== C4B63_11g45 (Metallocarboxypeptidase 1), Trypanosoma cruzi ==

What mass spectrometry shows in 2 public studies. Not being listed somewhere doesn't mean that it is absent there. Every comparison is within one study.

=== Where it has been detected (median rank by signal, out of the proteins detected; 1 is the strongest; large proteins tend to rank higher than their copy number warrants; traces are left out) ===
* cultured cells; #100 of 3200 (1 study)

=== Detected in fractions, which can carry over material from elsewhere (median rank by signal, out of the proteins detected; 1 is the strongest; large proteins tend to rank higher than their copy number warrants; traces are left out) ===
* cultured cells, soluble fraction; #220 of 2000 (1 study)

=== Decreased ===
* Trypanosoma cruzi Sylvio X10 metacyclic trypomastigotes purified from culture vs Trypanosoma cruzi Sylvio X10 epimastigotes from axenic culture; metacyclic trypomastigotes vs epimastigotes: 1.5× (n=4)
* Trypanosoma cruzi Sylvio X10 amastigotes purified from infected H9-C2 cardiomyocyte cultures vs Trypanosoma cruzi Sylvio X10 epimastigotes from axenic culture; amastigotes vs epimastigotes: 12× (n=4)
* Trypanosoma cruzi Sylvio X10 cell culture-derived trypomastigotes from infected H9-C2 cardiomyocyte cultures vs Trypanosoma cruzi Sylvio X10 epimastigotes from axenic culture; cell-derived trypomastigotes vs epimastigotes: 4.8× (n=4)